Bos taurus GLB1 (Beta-galactosidase)

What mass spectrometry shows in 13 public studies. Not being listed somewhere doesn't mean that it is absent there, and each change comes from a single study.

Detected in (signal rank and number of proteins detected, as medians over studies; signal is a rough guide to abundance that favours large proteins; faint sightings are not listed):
  granulosa cells	#640 of 4100 (1 study)
  myoblasts	#700 of 4800 (1 study)
  anterior pituitary	#900 of 3800 (1 study)
  testis	#1100 of 4400 (1 study)
  endometrial epithelial cells	#680 of 1700 (1 study)
  kidney	#1400 of 5200 (1 study)
  submandibular gland	#1200 of 3100 (1 study)
  blastocyst	#1000 of 2300 (1 study)
  peripheral blood lymphocytes	#960 of 1900 (1 study)
  sperm	#990 of 1700 (1 study)
  corpus luteum	#1200 of 1700 (1 study)
  arcuate nucleus	#2300 of 4300 (1 study)

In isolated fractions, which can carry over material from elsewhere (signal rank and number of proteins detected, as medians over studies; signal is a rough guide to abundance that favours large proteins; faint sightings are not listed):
  seminal plasma, extracellular vesicles	#230 of 1800 (1 study)

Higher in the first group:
  corpus luteum of German Fleckvieh dairy cows; estrous cycle day 8-12 vs day 5-7: 3-fold (n=8)
  corpus luteum of German Fleckvieh dairy cows; estrous cycle day >18 vs day 13-17 (regression): 5.3-fold (n=8)
  pools of 4 in vivo-developed embryos from Holstein donor cows; blastocyst vs 8-12 cell stage: 7.1-fold (n=4)
  primary bovine myoblast lines derived from skeletal muscle and expanded in culture; conventional differentiation medium vs undifferentiated myoblasts in myoblast medium: 2.4-fold (n=2)

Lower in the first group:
  anterior pituitary gland of 21-week-old Angus heifer calves; high plane of nutrition vs moderate plane of nutrition: 2.2-fold (n=12)